Aedes aegypti 5578184, H/ACA snoRNP protein NHP2

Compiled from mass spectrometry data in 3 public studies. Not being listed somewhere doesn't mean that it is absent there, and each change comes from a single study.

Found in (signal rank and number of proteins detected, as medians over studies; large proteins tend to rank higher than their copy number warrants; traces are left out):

- adult female	no. 310 of 450 (1 study)
- larva	no. 500 of 860 (1 study)
- midgut	no. 960 of 2900 (1 study)
- Aag-2 cells	no. 670 of 1400 (1 study)
- Aag-2 cells (Aedes aegypti with Chikungunya virus)	no. 850 of 1300 (1 study)